**LPCAT4 – Lysophosphatidylcholine acyltransferase 4, Canis lupus**

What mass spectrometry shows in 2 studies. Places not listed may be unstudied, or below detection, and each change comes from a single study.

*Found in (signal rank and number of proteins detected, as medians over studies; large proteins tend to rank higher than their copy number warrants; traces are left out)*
  endothelial colony-forming cells  #2400 of 7200 (1 study)

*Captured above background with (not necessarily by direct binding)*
  anti-GFP pull-downs from MDCK-C7 cells expressing tagged human claudins or GFP | claudin 1 pull-down vs GFP alone | 2.7x (n=4)
  anti-GFP pull-downs from MDCK-C7 cells expressing tagged human claudins or GFP | claudin 10b pull-down vs GFP alone | 3.1x (n=4)
  anti-GFP pull-downs from MDCK-C7 cells expressing tagged human claudins or GFP | claudin 16 pull-down vs GFP alone | 2.4x (n=3)
  anti-GFP pull-downs from MDCK-C7 cells expressing tagged human claudins or GFP | claudin 18.1 pull-down vs GFP alone | 2.3x (n=4); this study has 3 more such comparisons